Title: CNAG_01984, Transaldolase, Cryptococcus neoformans

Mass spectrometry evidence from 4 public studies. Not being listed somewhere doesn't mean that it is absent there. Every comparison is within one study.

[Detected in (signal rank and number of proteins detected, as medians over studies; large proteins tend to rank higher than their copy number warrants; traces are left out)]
- cultured cells | no. 12 of 2700 (3 studies, 10 to 25)

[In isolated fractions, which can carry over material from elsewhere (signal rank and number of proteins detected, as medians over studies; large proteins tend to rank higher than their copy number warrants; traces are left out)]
- cultured cells, cytoplasm | no. 12 of 820 (1 study)

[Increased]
- Cryptococcus neoformans KN99 cells; DMEM at 37°C and 5% CO2 vs YPD at 30°C, wild type: 1.9× (n=4)